Human iPSC-derived macrophages after 6 hours of LPS compared with unstimulated cells

Macrophages differentiated from the KOLF2 human iPSC line were treated with 100 ng/ml LPS for 6 hours and compared with untreated cells. LPS activates Toll-like receptor 4, driving NF-κB and type I interferon programmes and inducing pro-IL-1β, the classic priming step for the NLRP3 inflammasome; in these cells, however, the study found that nigericin alone activated NLRP3 without priming.

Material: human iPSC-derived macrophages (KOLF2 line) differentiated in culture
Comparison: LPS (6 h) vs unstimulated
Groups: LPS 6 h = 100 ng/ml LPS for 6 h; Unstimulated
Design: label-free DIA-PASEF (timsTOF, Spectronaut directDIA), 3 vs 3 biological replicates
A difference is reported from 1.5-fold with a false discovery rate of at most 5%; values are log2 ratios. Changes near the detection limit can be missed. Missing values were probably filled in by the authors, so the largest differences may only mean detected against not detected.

Of 9133 proteins tested, 94 were higher and 21 lower in “LPS 6 h” than in “Unstimulated”.

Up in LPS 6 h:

| gene | protein | log2 fold change | same direction in |
| --- | --- | --- | --- |
| CCL8 | C-C motif chemokine 8 | +5.2 | 3/3 |
| IL1B | Interleukin-1 beta | +4.8 | 3/3 |
| CCL3L1 | C-C motif chemokine 3-like 1 | +4.5 | 3/3 |
| CCL5 | C-C motif chemokine 5 | +4.5 | 3/3 |
| SLAMF7 | SLAM family member 7 | +4.4 | 3/3 |
| IL1A | Interleukin-1 alpha | +4.3 | 3/3 |
| ACOD1 | Cis-aconitate decarboxylase | +4.1 | 3/3 |
| CXCL8 | Interleukin-8 | +4.0 | 3/3 |
| CCL3 | C-C motif chemokine 3 | +3.7 | 3/3 |
| ISG20 | Interferon-stimulated gene 20 kDa protein | +3.7 | 3/3 |
| IL1RN | Interleukin-1 receptor antagonist protein | +3.4 | 3/3 |
| LRRC32 | Transforming growth factor beta activator LRRC32 | +3.3 | 3/3 |
| IDO1 | Indoleamine 2,3-dioxygenase 1 | +3.3 | 3/3 |
| BTG1 | Protein BTG1 | +3.0 | 3/3 |
| RSAD2 | S-adenosylmethionine-dependent nucleotide dehydratase RSAD2 | +2.8 | 3/3 |
| CD274 | Programmed cell death 1 ligand 1 | +2.8 | 3/3 |
| TNFAIP6 | Tumor necrosis factor-inducible gene 6 protein | +2.8 | 3/3 |
| TNF | Tumor necrosis factor | +2.8 | 3/3 |
| IFIT2 | Interferon-induced protein with tetratricopeptide repeats 2 | +2.7 | 3/3 |
| PTGS2 | Prostaglandin G/H synthase 2 | +2.7 | 3/3 |
| CCL20 | C-C motif chemokine 20 | +2.7 | 3/3 |
| OASL | 2'-5'-oligoadenylate synthase-like protein | +2.6 | 3/3 |
| TRAF1 | TNF receptor-associated factor 1 | +2.6 | 3/3 |
| PTGER4 | Prostaglandin E2 receptor EP4 subtype | +2.5 | 3/3 |
| IL7R | Interleukin-7 receptor subunit alpha | +2.5 | 3/3 |
| TNFAIP3 | Tumor necrosis factor alpha-induced protein 3 | +2.4 | 3/3 |
| APOL3 | Apolipoprotein L3 | +2.4 | 3/3 |
| CD83 | CD83 antigen | +2.3 | 3/3 |
| TNFSF10 | Tumor necrosis factor ligand superfamily member 10 | +2.3 | 3/3 |
| CCL2 | C-C motif chemokine 2 | +2.3 | 3/3 |
| USP18 | Ubl carboxyl-terminal hydrolase 18 | +2.3 | 3/3 |
| AQP9 | Aquaporin-9 | +2.2 | 3/3 |
| IFIT3 | Interferon-induced protein with tetratricopeptide repeats 3 | +2.1 | 3/3 |
| ANGPTL4 | Angiopoietin-related protein 4 | +2.1 | 3/3 |
| IRF7 | Interferon regulatory factor 7 | +2.0 | 3/3 |
| TNIP3 | TNFAIP3-interacting protein 3 | +1.9 | 3/3 |
| GCH1 | GTP cyclohydrolase 1 | +1.9 | 3/3 |
| CXCL10 | C-X-C motif chemokine 10 | +1.9 | 3/3 |
| CFLAR | CASP8 and FADD-like apoptosis regulator | +1.9 | 3/3 |
| SNX10 | Sorting nexin-10 | +1.8 | 3/3 |
| MAFF | Transcription factor MafF | +1.8 | 3/3 |
| HERC5 | E3 ISG15--protein ligase HERC5 | +1.8 | 3/3 |
| NFKBIZ | NF-kappa-B inhibitor zeta | +1.7 | 3/3 |
| RNF144B | E3 ubiquitin-protein ligase RNF144B | +1.7 | 3/3 |
| SRGN | Serglycin | +1.7 | 3/3 |
| RND3 | Rho-related GTP-binding protein RhoE | +1.7 | 3/3 |
| IFIT1 | Antiviral innate immune response effector IFIT1 | +1.7 | 3/3 |
| IFIH1 | Interferon-induced helicase C domain-containing protein 1 | +1.7 | 3/3 |
| CXCL2 | C-X-C motif chemokine 2 | +1.7 | 3/3 |
| RIGI | Antiviral innate immune response receptor RIG-I | +1.6 | 3/3 |
| ETV3 | ETS translocation variant 3 | +1.6 | 3/3 |
| ZFP36 | mRNA decay activator protein ZFP36 | +1.6 | 3/3 |
| LAMP3 | Lysosome-associated membrane glycoprotein 3 | +1.6 | 3/3 |
| PELI1 | E3 ubiquitin-protein ligase pellino homolog 1 | +1.5 | 3/3 |
| HELZ2 | 3'-5' exoribonuclease HELZ2 | +1.5 | 3/3 |
| NFE2L3 | Nuclear factor erythroid 2-related factor 3 | +1.5 | 3/3 |
| IL6 | Interleukin-6 | +1.5 | 3/3 |
| CKB | Creatine kinase B-type | +1.5 | 3/3 |
| PELI2 | E3 ubiquitin-protein ligase pellino homolog 2 | +1.4 | 3/3 |
| SINHCAF | SIN3-HDAC complex-associated factor | +1.4 | 3/3 |
| GBP1 | Guanylate-binding protein 1 | +1.3 | 3/3 |
| SDC4 | Syndecan-4 | +1.3 | 3/3 |
| GBP2 | Guanylate-binding protein 2 | +1.3 | 3/3 |
| PFKFB3 | 6-phosphofructo-2-kinase/fructose-2,6-bisphosphatase 3 | +1.3 | 3/3 |
| GBP4 | Guanylate-binding protein 4 | +1.2 | 3/3 |
| ZNFX1 | NFX1-type zinc finger-containing protein 1 | +1.2 | 3/3 |
| DHX58 | ATP-dependent RNA helicase DHX58 | +1.2 | 3/3 |
| NAMPT | Nicotinamide phosphoribosyltransferase | +1.1 | 3/3 |
| ITGB8 | Integrin beta-8 | +1.1 | 3/3 |
| NMES1 | Normal mucosa of esophagus-specific gene 1 protein | +1.1 | 3/3 |
| IRAK2 | Interleukin-1 receptor-associated kinase-like 2 | +1.1 | 3/3 |
| ISG15 | Ubiquitin-like protein ISG15 | +1.1 | 3/3 |
| SAMSN1 | SAM domain-containing protein SAMSN-1 | +1.0 | 3/3 |
| STAT4 | Signal transducer and activator of transcription 4 | +1.0 | 3/3 |
| FPR2 | N-formyl peptide receptor 2 | +1.0 | 3/3 |
| CASP5 | Caspase-5 | +1.0 | 3/3 |
| NFKB2 | Nuclear factor NF-kappa-B p100 subunit | +1.0 | 3/3 |
| CRIM1 | Cysteine-rich motor neuron 1 protein | +1.0 | 3/3 |
| CD48 | CD48 antigen | +0.9 | 3/3 |
| CALHM6 | Calcium homeostasis modulator protein 6 | +0.9 | 3/3 |
| REL | Proto-oncogene c-Rel | +0.9 | 3/3 |
| PDE4B | 3',5'-cyclic-AMP phosphodiesterase 4B | +0.9 | 3/3 |
| GRAMD1A | Protein Aster-A | +0.9 | 3/3 |
| NOCT | Nocturnin | +0.8 | 3/3 |
| DNAJB6 | DnaJ homolog subfamily B member 6 | +0.8 | 3/3 |
| IFI44 | Interferon-induced protein 44 | +0.8 | 3/3 |
| ICAM1 | Intercellular adhesion molecule 1 | +0.8 | 3/3 |
| GTF2B | Transcription initiation factor IIB | +0.8 | 3/3 |
| MX1 | Interferon-induced GTP-binding protein Mx1 | +0.8 | 3/3 |
| OAS1 | 2'-5'-oligoadenylate synthase 1 | +0.8 | 3/3 |
| NFKB1 | Nuclear factor NF-kappa-B p105 subunit | +0.7 | 3/3 |
| PSTPIP2 | Proline-serine-threonine phosphatase-interacting protein 2 | +0.7 | 3/3 |
| UGCG | Ceramide glucosyltransferase | +0.7 | 3/3 |
| DENND5A | DENN domain-containing protein 5A | +0.7 | 3/3 |

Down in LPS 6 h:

| gene | description | log2 fold change | same direction in |
| --- | --- | --- | --- |
| IL21R | Interleukin-21 receptor | -2.2 | 3/3 |
| LYVE1 | Lymphatic vessel endothelial hyaluronic acid receptor 1 | -1.9 | 3/3 |
| CSF1R | Macrophage colony-stimulating factor 1 receptor | -1.8 | 3/3 |
| MAF | Transcription factor Maf | -1.6 | 3/3 |
| SEMA6B | Semaphorin-6B | -1.5 | 3/3 |
| HAVCR2 | Hepatitis A virus cellular receptor 2 | -1.5 | 3/3 |
| SLCO2B1 | Solute carrier organic anion transporter family member 2B1 | -1.5 | 3/3 |
| ARL4C | ADP-ribosylation factor-like protein 4C | -1.4 | 3/3 |
| ZBTB4 | Zinc finger and BTB domain-containing protein 4 | -1.3 | 3/3 |
| MERTK | Tyrosine-protein kinase Mer | -1.3 | 3/3 |
| ENG | Endoglin | -1.2 | 3/3 |
| FCGR3A | Low affinity immunoglobulin gamma Fc region receptor III-A | -1.2 | 3/3 |
| IL13RA1 | Interleukin-13 receptor subunit alpha-1 | -1.2 | 3/3 |
| PIK3IP1 | Phosphoinositide-3-kinase-interacting protein 1 | -1.2 | 3/3 |
| TGFBR2 | TGF-beta receptor type-2 | -1.2 | 3/3 |
| TREM2 | Triggering receptor expressed on myeloid cells 2 | -1.1 | 3/3 |
| RHBDF2 | Inactive rhomboid protein 2 | -1.0 | 3/3 |
| IFNGR1 | Interferon gamma receptor 1 | -0.8 | 3/3 |
| THAP11 | THAP domain-containing protein 11 | -0.8 | 3/3 |
| PLXDC2 | Plexin domain-containing protein 2 | -0.8 | 3/3 |
| VSIG4 | V-set and immunoglobulin domain-containing protein 4 | -0.6 | 3/3 |

The increases are dominated by inflammatory cytokines and chemokines (IL-1β, IL-1α, TNF, CXCL8, CCL3, CCL5, CCL8, CCL20), interferon-stimulated proteins (ISG20, RSAD2, IFIT2, OASL) and ACOD1, the enzyme that makes itaconate. Decreases include receptors typical of homeostatic or tissue-resident macrophages, such as CSF1R, MERTK, TREM2, LYVE1 and the transcription factor MAF. Cytokine levels are intracellular pools, not secreted amounts. The three replicates per condition are cultures derived from one donor's iPSC line, not from separate individuals.